LOC542341, 40S ribosomal protein S8, Zea mays

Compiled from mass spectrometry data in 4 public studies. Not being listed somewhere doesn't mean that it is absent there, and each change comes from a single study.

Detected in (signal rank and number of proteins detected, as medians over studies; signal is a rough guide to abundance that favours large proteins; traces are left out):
• root [no. 110 of 1000 (3 studies, 93 to 140)]
• leaf [no. 230 of 1400 (2 studies, 88 to 370)]
• embryo [no. 620 of 1700 (1 study)]
• callus [no. 700 of 1100 (1 study)]

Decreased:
• callus induced from immature embryo (one month) vs immature embryo [callus induced in culture from immature zygotic embryos of maize Tuxpeño VS-535 vs immature zygotic embryos of maize Tuxpeño VS-535]: quantified only in Immature embryo (n=3)